Title: Pseudomonas putida flgG (Flagellar basal-body rod protein FlgG)

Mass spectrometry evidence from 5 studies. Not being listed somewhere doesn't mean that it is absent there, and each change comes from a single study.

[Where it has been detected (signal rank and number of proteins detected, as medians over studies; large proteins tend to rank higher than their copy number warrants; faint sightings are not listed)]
  cultured cells: #1300 of 1900 (3 studies, 1200 to 2000)

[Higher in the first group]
  evolved strain LSM1 vs parental strain JE3692, both in high sugar mixture medium [cells of engineered Pseudomonas putida KT2440 strains]: 2.4-fold (n=4)
  CRISPRi of PP_0226, PP_2339, PP_3365 vs control strain [Pseudomonas putida KT2440 cultures]: 2.7-fold (n=3)

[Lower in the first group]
  CRISPRi PP_0368+PP_0751+PP_0812+PP_0815 vs control strain [Pseudomonas putida KT2440 CRISPRi strains engineered for isoprenol production]: 2.9-fold (n=3)
  CRISPRi PP_0368+PP_0751+PP_0812 vs control strain [Pseudomonas putida KT2440 CRISPRi strains engineered for isoprenol production]: 4.1-fold (n=3)
  CRISPRi PP_0368+PP_0751+PP_0813 vs control strain [Pseudomonas putida KT2440 CRISPRi strains engineered for isoprenol production]: 2.7-fold (n=3)
  CRISPRi PP_0368+PP_0812+PP_0815+PP_2136 vs control strain [Pseudomonas putida KT2440 CRISPRi strains engineered for isoprenol production]: 3.3-fold (n=3); this study has 2 more such comparisons
  0.2 mM NaF vs no NaF in crcB deletion [Pseudomonas putida KT2440 cells in early exponential growth]: 2.1-fold (n=3)